**CG9216, Uncharacterized protein, isoform F, Drosophila melanogaster**

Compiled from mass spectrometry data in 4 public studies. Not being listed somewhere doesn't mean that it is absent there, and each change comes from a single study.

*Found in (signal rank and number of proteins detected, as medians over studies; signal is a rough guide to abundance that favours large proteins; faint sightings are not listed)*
- head	#2800 of 5300 (1 study)
- prepupa	#3600 of 6900 (1 study)
- larva	#3500 of 5000 (1 study)

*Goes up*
- indirect flight muscles of adult Drosophila melanogaster; salm knockdown vs wild type: 2.7× (n=2)

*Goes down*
- Drosophila S2R+ cells; Virilizer knockdown vs lacZ control knockdown: 1.7× (n=4)

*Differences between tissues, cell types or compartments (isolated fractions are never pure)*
- Drosophila melanogaster; jump muscle vs flight muscle: 7.1× higher (n=2)